# PC 44:8

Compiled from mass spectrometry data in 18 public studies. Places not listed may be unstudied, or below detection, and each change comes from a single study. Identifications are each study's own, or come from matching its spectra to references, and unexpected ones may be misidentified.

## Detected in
  liver (Mus musculus) | 2 studies
  basal ganglia (Mus musculus) | 2 studies
  cerebellum (Mus musculus) | 2 studies
  cerebral cortex (Mus musculus) | 2 studies
  hippocampus (Mus musculus) | 2 studies
  hypothalamus (Mus musculus) | 2 studies
  medulla (Mus musculus) | 2 studies
  midbrain (Mus musculus) | 2 studies
  olfactory bulb (Mus musculus) | 2 studies
  pons (Mus musculus) | 2 studies
  thalamus (Mus musculus) | 2 studies
  blood plasma (Homo sapiens) | 1 study
  BT-549 cells (Homo sapiens) | 1 study
  HOG cells (Homo sapiens) | 1 study
  A375 cells (Homo sapiens) | 1 study
  MIA PaCa-2 cells (Homo sapiens) | 1 study
  testis (Mus musculus) | 1 study
  skeletal muscle (Mus musculus) | 1 study
  kidney (Mus musculus) | 1 study
  lung airways (Mus musculus) | 1 study
  brain (Mus musculus) | 1 study
  spinal cord (Mus musculus) | 1 study
  mPDAC1 cells (Mus musculus) | 1 study
  pancreatic cancer cells (Mus musculus) | 1 study
  blood plasma (Rattus norvegicus) | 1 study
  distal colon (Rattus norvegicus) | 1 study
  hippocampus (Rattus norvegicus) | 1 study
  kidney (Rattus norvegicus) | 1 study
  lung (Rattus norvegicus) | 1 study
  liver (Rattus norvegicus) | 1 study
  adult female worms (Schistosoma mansoni) | 1 study
  cultured cells (Trypanosoma brucei brucei) | 1 study

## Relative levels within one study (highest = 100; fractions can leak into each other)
  Mus musculus: olfactory bulb 100, hippocampus 98, basal ganglia 97, hypothalamus 64, down to cerebellum 20

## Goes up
  ascorbate vs no ascorbate (24 h) [unpaired adult female Schistosoma mansoni worms cultured in vitro]: 3.1-fold (n=5)
  6 months vs baseline on the Ornish diet [plasma of obese postmenopausal breast cancer survivors on the Ornish diet weight-loss program]: 1.6-fold (n=10)
  tumor vs no tumor, without fish oil [distal colon of rats]: 3-fold (n=3)
  aged (112 weeks) vs young (8 weeks) [liver of male C57BL/6J mice]: 2.6-fold (n=5)
  house dust mite sensitization vs saline, filtered air [microdissected lung airways of adult female BALB/c mice]: 2.5-fold (n=8)
  house dust mite sensitization vs saline, filtered air [microdissected lung airways of adult male BALB/c mice]: 2.6-fold (n=8)
  arginine supplementation (1.149 mM) vs none, in TIFM with lipid-replete serum [KrasG12D; Trp53-null mouse pancreatic ductal adenocarcinoma cells (mPDAC1) cultured in TIFM supplemented with 1.149 mM arginine vs KrasG12D; Trp53-null mouse pancreatic ductal adenocarcinoma cells (mPDAC1) cultured in TIFM]: 1.9-fold (n=3)

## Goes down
  fish oil vs no fish oil, without tumor [distal colon of rats]: 7.4-fold (n=3)
  fish oil vs no fish oil, with tumor [distal colon of rats]: 5.4-fold (n=3)
  IDH1 R132H vs empty vector, both with DMSO [human HOG oligodendroglioma cells expressing IDH1 R132H vs human HOG oligodendroglioma cells expressing empty vector]: 4-fold (n=8)
  alpha-eleostearic acid (50 uM, 24 h) vs vehicle, in TIFM [mouse pancreatic ductal adenocarcinoma mPDAC1 cells cultured in tumor interstitial fluid medium (TIFM)]: 3.2-fold (n=3)
  alpha-eleostearic acid (50 uM, 24 h) vs vehicle, in TIFM plus arginine [mouse pancreatic ductal adenocarcinoma mPDAC1 cells cultured in TIFM supplemented with arginine (1.149 mM)]: 1.8-fold (n=3)
  lipid-depleted vs lipid-replete serum, in RPMI [KrasG12D; Trp53-null mouse pancreatic ductal adenocarcinoma cells (mPDAC1) cultured in RPMI-1640]: 4.5-fold (n=3)
  lipid-depleted vs lipid-replete serum, in TIFM + arginine [KrasG12D; Trp53-null mouse pancreatic ductal adenocarcinoma cells (mPDAC1) cultured in TIFM supplemented with 1.149 mM arginine]: 1.9-fold (n=3)
  Cre-positive (Myrf loss) vs Cre-negative, 12 weeks after tamoxifen [spinal cord of Plp1-iCKO-Myrf mice]: 2.5-fold (n=5)
  Cre-positive (Myrf loss) vs Cre-negative, 18 weeks after tamoxifen [spinal cord of Plp1-iCKO-Myrf mice]: 2-fold (n=8)
  Fads2 knockout vs wild type [testis of 8-10 week old male C57BL/6J mice]: 2.8-fold (n=3)

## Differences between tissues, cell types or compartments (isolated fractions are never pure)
  cerebellum vs cerebral cortex [brain regions of 92-week-old wild-type C57BL/6N mice]: 3.4-fold lower (n=16)
  hippocampus vs cerebral cortex [brain regions of 92-week-old wild-type C57BL/6N mice]: 1.9-fold higher (n=16)
  olfactory bulb vs cerebral cortex [brain regions of 92-week-old wild-type C57BL/6N mice]: 1.8-fold higher (n=15)